== CTHT_0068840 60S ribosomal protein L16-like protein, Chaetomium thermophilum [G0SH61] ==

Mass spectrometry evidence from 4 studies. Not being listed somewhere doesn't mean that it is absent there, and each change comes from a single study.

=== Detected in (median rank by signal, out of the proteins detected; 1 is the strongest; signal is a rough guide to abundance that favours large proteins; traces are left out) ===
- cultured cells; #110 of 5000 (1 study)
- mycelium; #740 of 3700 (1 study)

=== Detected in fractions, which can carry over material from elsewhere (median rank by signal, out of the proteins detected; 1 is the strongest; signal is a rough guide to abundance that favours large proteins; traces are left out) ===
- cultured cells, high-molecular-weight SEC fractions; #88 of 3000 (1 study)

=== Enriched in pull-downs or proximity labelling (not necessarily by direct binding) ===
- Naa15 pull-down vs untagged wild-type control [IgG-Sepharose TAP pull-outs from mycelium of Chaetomium thermophilum]: 5.6x (n=3)